# Rhodanese domain-containing protein (BP0606) in Bordetella pertussis

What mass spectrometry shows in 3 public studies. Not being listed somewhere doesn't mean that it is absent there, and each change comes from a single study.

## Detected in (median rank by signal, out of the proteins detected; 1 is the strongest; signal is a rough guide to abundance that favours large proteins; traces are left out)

cultured cells [#240 of 1900 (2 studies, 210 to 270)]

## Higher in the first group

Bordetella pertussis Tohama I cultured in Steiner-Scholte medium | hfq deletion vs wild type, both in iron-replete medium | quantified only in hfq mutant iron-replete (n=4)
Bordetella pertussis Tohama I cultured in Steiner-Scholte medium | hfq deletion vs wild type, both in iron-depleted medium | quantified only in hfq mutant iron-depleted (n=4)
Bordetella pertussis Tohama I cultured in Steiner-Scholte medium | iron-depleted vs iron-replete medium, hfq mutant | 2.1-fold (n=4)